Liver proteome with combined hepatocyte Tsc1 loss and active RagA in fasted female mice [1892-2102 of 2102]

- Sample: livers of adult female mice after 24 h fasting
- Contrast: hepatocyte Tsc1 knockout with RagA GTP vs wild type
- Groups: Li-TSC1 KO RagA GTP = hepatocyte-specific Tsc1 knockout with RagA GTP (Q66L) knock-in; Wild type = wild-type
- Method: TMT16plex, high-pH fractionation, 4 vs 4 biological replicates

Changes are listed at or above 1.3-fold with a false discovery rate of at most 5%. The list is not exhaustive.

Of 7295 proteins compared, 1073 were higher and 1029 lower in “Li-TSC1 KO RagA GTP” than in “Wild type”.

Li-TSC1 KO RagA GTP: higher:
gene	protein_name	fold_change
Get3	ATPase GET3	1.3×
Mpi	Mannose-6-phosphate isomerase	1.3×
Gale	UDP-glucose 4-epimerase	1.3×
Apbb1ip	Amyloid beta A4 precursor protein-binding family B member 1-interacting protein	1.3×
Cybc1	Cytochrome b-245 chaperone 1	1.3×
Adss2	Adenylosuccinate synthetase isozyme 2	1.3×
Praf2	PRA1 family protein 2	1.3×
Taf15	TAF15 RNA polymerase II, TATA box binding protein (TBP)-associated factor	1.3×
Akr1a1	Aldo-keto reductase family 1 member A1	1.3×
Slc25a35	Solute carrier family 25 member 35	1.3×
Skap2	Src kinase-associated phosphoprotein 2	1.3×
Rab17	Ras-related protein Rab-17	1.3×
Pdia3	Protein disulfide-isomerase A3	1.3×
Ncstn	Nicastrin	1.3×
Rdh13	Retinol dehydrogenase 13	1.3×
Vti1b	Vesicle transport through interaction with t-SNAREs homolog 1B	1.3×
Rufy3	Protein RUFY3	1.3×
Lmo7	LIM domain only 7	1.3×
Tmem51	Transmembrane protein 51	1.3×
Otub1	Ubiquitin thioesterase OTUB1	1.3×
Rufy2	RUN and FYVE domain-containing protein 2	1.3×
Sdc4	Syndecan-4	1.3×
Ebag9	Receptor-binding cancer antigen expressed on SiSo cells	1.3×
Sqle	Squalene monooxygenase	1.3×
Nck2	Cytoplasmic protein NCK2	1.3×
Pacs1	Phosphofurin acidic cluster sorting protein 1	1.3×
Flnb	Filamin-B	1.3×
Vamp8	Vesicle-associated membrane protein 8	1.3×
Btf3l4	Transcription factor BTF3 homolog 4	1.3×
Otud4	OTU domain-containing protein 4	1.3×
Sdf2l1	Stromal cell-derived factor 2-like protein 1	1.3×
Clasp1	CLIP-associating protein 1	1.3×
Pcnp	PEST proteolytic signal-containing nuclear protein	1.3×
Extl2	Exostosin-like 2	1.3×
Pih1d1	PIH1 domain-containing protein 1	1.3×
Fam177a1	Protein FAM177A1	1.3×
Slc3a2	Amino acid transporter heavy chain SLC3A2	1.3×
Vti1a	Vesicle transport through interaction with t-SNAREs homolog 1A	1.3×
Eif1ax	Eukaryotic translation initiation factor 1A, X-chromosomal	1.3×
Angptl3	Angiopoietin-related protein 3	1.3×
Tecpr2	Tectonin beta-propeller repeat containing 2	1.3×
Ubqln2	Ubiquilin-2	1.3×
Enpp3	Ectonucleotide pyrophosphatase/phosphodiesterase family member 3	1.3×
Capn1	Calpain-1 catalytic subunit	1.3×
Ptpn1	Tyrosine-protein phosphatase non-receptor type 1	1.3×
Mfap4	Microfibril-associated glycoprotein 4	1.3×
Pdcd10	Programmed cell death protein 10	1.3×
Crmp1	Dihydropyrimidinase-related protein 1	1.3×
Aplp2	Amyloid beta precursor like protein 2	1.3×
Dpt	Dermatopontin	1.3×
Irf9	Interferon regulatory factor 9	1.3×
Rpp25l	Ribonuclease P protein subunit p25-like protein	1.3×
Clta	Clathrin light chain A	1.3×
Ivns1abp	Influenza virus NS1A-binding protein homolog	1.3×
Tmx3	Protein disulfide-isomerase TMX3	1.3×
Rpl31	Large ribosomal subunit protein eL31	1.3×
Septin11	Septin-11	1.3×
Eipr1	EARP and GARP complex-interacting protein 1	1.3×
Sh3glb1	Endophilin-B1	1.3×
Fam3a	Protein FAM3A	1.3×
Eef1e1	Eukaryotic translation elongation factor 1 epsilon-1	1.3×
Gla	Alpha-galactosidase A	1.3×
Borcs6	BLOC-1-related complex subunit 6	1.3×
Ppia	Peptidyl-prolyl cis-trans isomerase A	1.3×
Uba5	Ubiquitin-like modifier-activating enzyme 5	1.3×
Tacc1	Transforming acidic coiled-coil-containing protein 1	1.3×
Stat1	Signal transducer and activator of transcription 1	1.3×
Sfn	14-3-3 protein sigma	1.3×
Palm	Paralemmin-1	1.3×
Cpd	Carboxypeptidase D	1.3×
Rab1a	small monomeric GTPase	1.3×
Pld1	Phospholipase D1	1.3×
Tcof1	Treacle protein	1.3×
Wnk1	Serine/threonine-protein kinase WNK1	1.3×
Me2	NAD-dependent malic enzyme, mitochondrial	1.3×
Tmx4	Thioredoxin-related transmembrane protein 4	1.3×
Tpmt	Thiopurine S-methyltransferase	1.3×
Mapre3	Microtubule-associated protein RP/EB family member 3	1.3×
Npl	N-acetylneuraminate lyase	1.3×
Rpl37	Large ribosomal subunit protein eL37	1.3×
Clptm1l	Lipid scramblase CLPTM1L	1.3×
Psmb8	Proteasome subunit beta type-8	1.3×
Rhbdd1	Rhomboid-related protein 4	1.3×
Rnf213	E3 ubiquitin-protein ligase RNF213	1.3×
Srpk2	SRSF protein kinase 2	1.3×
Arhgap1	Rho GTPase-activating protein 1	1.3×
Slain2	SLAIN motif-containing protein 2	1.3×
Ndufaf2	NADH dehydrogenase [ubiquinone] 1 alpha subcomplex assembly factor 2	1.3×
Nsa2	Ribosome biogenesis protein NSA2 homolog	1.3×
Rps6ka1	Ribosomal protein S6 kinase alpha-1	1.3×
Homer1	Homer protein homolog 1	1.3×
Kif3b	Kinesin-like protein KIF3B	1.3×
Thop1	Thimet oligopeptidase	1.3×
Ppib	Peptidyl-prolyl cis-trans isomerase B	1.3×
Acsl4	Long-chain-fatty-acid--CoA ligase 4	1.3×
Arhgap12	Rho GTPase-activating protein 12	1.3×
Arpc3	Actin-related protein 2/3 complex subunit 3	1.3×
Dync1h1	Cytoplasmic dynein 1 heavy chain 1	1.3×
Ppm1h/Ppm1j	Protein phosphatase 1H	1.3×
Plcl2	Inactive phospholipase C-like protein 2	1.3×
Arpc1b	Actin-related protein 2/3 complex subunit 1B	1.3×
Becn1	Beclin-1	1.3×
Suco	SUN domain-containing ossification factor	1.3×
Rpl35	Large ribosomal subunit protein uL29	1.3×
Nap1l1	Nucleosome assembly protein 1-like 1	1.3×
Plcg2	1-phosphatidylinositol 4,5-bisphosphate phosphodiesterase gamma-2	1.3×
Wipf3	WAS/WASL-interacting protein family member 3	1.3×
Dnajc21	DnaJ homolog subfamily C member 21	1.3×
Dync1li1	Cytoplasmic dynein 1 light intermediate chain 1	1.3×
Pla2g4a	Cytosolic phospholipase A2	1.3×
Golim4	Golgi integral membrane protein 4	1.3×
Dctn3	Dynactin subunit 3	1.3×
Mrps6	Small ribosomal subunit protein bS6m	1.3×
Dync1i2	Cytoplasmic dynein 1 intermediate chain 2	1.3×
Sec22b	Vesicle-trafficking protein SEC22b	1.3×
Rpa2	Replication protein A 32 kDa subunit	1.3×
Ywhah	14-3-3 protein eta	1.3×
Ctsb	Cathepsin B	1.3×
Wipf2	WAS/WASL-interacting protein family member 2	1.3×
Actr1b	Beta-centractin	1.3×
Tmem115	Transmembrane protein 115	1.3×
Vbp1	Prefoldin subunit 3	1.3×
Stx8	Syntaxin-8	1.3×
Phldb1	Pleckstrin homology-like domain family B member 1	1.3×
Gnpda2	Glucosamine-6-phosphate deaminase 2	1.3×
Fam114a1	Protein Noxp20	1.3×
Guk1	Guanylate kinase	1.3×

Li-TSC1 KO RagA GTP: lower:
symbol	name	fold_change
Mrpl2	Large ribosomal subunit protein uL2m	1.3×
Foxo1	Forkhead box protein O1	1.3×
Sec14l2	SEC14-like protein 2	1.3×
Srbd1	S1 RNA-binding domain-containing protein 1	1.3×
Nr2f6	Nuclear receptor subfamily 2 group F member 6	1.3×
Atp5mf	ATP synthase F(0) complex subunit f, mitochondrial	1.3×
Thap12	52 kDa repressor of the inhibitor of the protein kinase	1.3×
Nup160	Nuclear pore complex protein Nup160	1.3×
Ggh	Gamma-glutamyl hydrolase	1.3×
Tgoln1/Tgoln2	Trans-Golgi network integral membrane protein 1	1.3×
Atp5f1e	ATP synthase F(1) complex subunit epsilon, mitochondrial	1.3×
Pde2a	cGMP-dependent 3',5'-cyclic phosphodiesterase	1.3×
Map2k3	Dual specificity mitogen-activated protein kinase kinase 3	1.3×
Kras	GTPase KRas	1.3×
Atp5mk	ATP synthase F(0) complex subunit k, mitochondrial	1.3×
Slc2a8	Solute carrier family 2, facilitated glucose transporter member 8	1.3×
F9	Coagulation factor IX	1.3×
Pank4	4'-phosphopantetheine phosphatase	1.3×
Rdx	Radixin	1.3×
Nup155	Nuclear pore complex protein Nup155	1.3×
Kifbp	KIF-binding protein	1.3×
Cox16	Cytochrome c oxidase assembly protein COX16 homolog, mitochondrial	1.3×
Smc1b	Structural maintenance of chromosomes protein 1B	1.3×
Prodh	Proline dehydrogenase 1, mitochondrial	1.3×
Prmt9	Protein arginine N-methyltransferase 9	1.3×
Efcab3	EF-hand calcium-binding domain-containing protein 3	1.3×
Usp39	Ubiquitin carboxyl-terminal hydrolase 39	1.3×
Pla2g15	Lysosomal phospholipase A and acyltransferase	1.3×
Hycc2	Hyccin 2	1.3×
Adcy6/Adcy5	Adenylate cyclase type 6	1.3×
Cmss1	Protein CMSS1	1.3×
Abcd1	ATP-binding cassette sub-family D member 1	1.3×
Gnb2	Guanine nucleotide-binding protein G(I)/G(S)/G(T) subunit beta-2	1.3×
Hsp90ab1	Heat shock protein HSP 90-beta	1.3×
Txndc15	Thioredoxin domain-containing protein 15	1.3×
Itpr1	Inositol 1,4,5-trisphosphate-gated calcium channel ITPR1	1.3×
Rpia	Ribose-5-phosphate isomerase	1.3×
Atp5f1d	ATP synthase F(1) complex subunit delta, mitochondrial	1.3×
Tmem30a	Cell cycle control protein 50A	1.3×
Mcm3ap	Germinal-center associated nuclear protein	1.3×
Hacd3	Very-long-chain (3R)-3-hydroxyacyl-CoA dehydratase 3	1.3×
Kmt2c	Histone-lysine N-methyltransferase 2C	1.3×
Tomm22	Mitochondrial import receptor subunit TOM22 homolog	1.3×
Mertk	Tyrosine-protein kinase Mer	1.3×
Serf2	Small EDRK-rich factor 2	1.3×
Grpel1	GrpE protein homolog 1, mitochondrial	1.3×
Tufm	Elongation factor Tu, mitochondrial	1.3×
Card6	Caspase recruitment domain family, member 6	1.3×
Ndufa11	NADH dehydrogenase [ubiquinone] 1 alpha subcomplex subunit 11	1.3×
Uimc1	BRCA1-A complex subunit RAP80	1.3×
Ddi2	Protein DDI1 homolog 2	1.3×
Smc3	Structural maintenance of chromosomes protein 3	1.3×
Ftcd	Formimidoyltransferase-cyclodeaminase	1.3×
Exosc3	Exosome complex component RRP40	1.3×
Hsd17b8	(3R)-3-hydroxyacyl-CoA dehydrogenase	1.3×
Znf655	Zinc finger protein 655	1.3×
Ttc5	Tetratricopeptide repeat protein 5	1.3×
Creg1	Protein CREG1	1.3×
Ctif	CBP80/20-dependent translation initiation factor	1.3×
Nat1/Nat3	Arylamine N-acetyltransferase 1	1.3×
Cmas	N-acylneuraminate cytidylyltransferase	1.3×
Bacc1	BPTF-associated chromatin complex component 1	1.3×
Atp5mj	ATP synthase F(0) complex subunit j, mitochondrial	1.3×
Cacna1a	Voltage-dependent P/Q-type calcium channel subunit alpha-1A	1.3×
Fas	Tumor necrosis factor receptor superfamily member 6	1.3×
Ighv5-17	Ig heavy chain V region MOPC 21	1.3×
Ehbp1l1	EH domain-binding protein 1-like protein 1	1.3×
Gstt3	Glutathione S-transferase theta-3	1.3×
Mst1	Hepatocyte growth factor-like protein	1.3×
Pex6	Peroxisomal ATPase PEX6	1.3×
Lpin2	Phosphatidate phosphatase LPIN2	1.3×
Igkv9-124	Immunoglobulin kappa chain variable 9-124	1.3×
Ago2	Protein argonaute-2	1.3×
Coq3	Ubiquinone biosynthesis O-methyltransferase, mitochondrial	1.3×
Prkcz	Protein kinase C zeta type	1.3×
Chac2	Putative glutathione-specific gamma-glutamylcyclotransferase 2	1.3×
Auh	Methylglutaconyl-CoA hydratase, mitochondrial	1.3×
Trmt10c	tRNA methyltransferase 10 homolog C	1.3×
Adat2	tRNA-specific adenosine deaminase 2	1.3×
Snrpd3	Small nuclear ribonucleoprotein Sm D3	1.3×
H3-3a/H3-5	Histone H3.3	1.3×
Grtp1	Growth hormone-regulated TBC protein 1	1.3×
Maged1	Melanoma-associated antigen D1	1.3×
Fuom	Fucose mutarotase	1.3×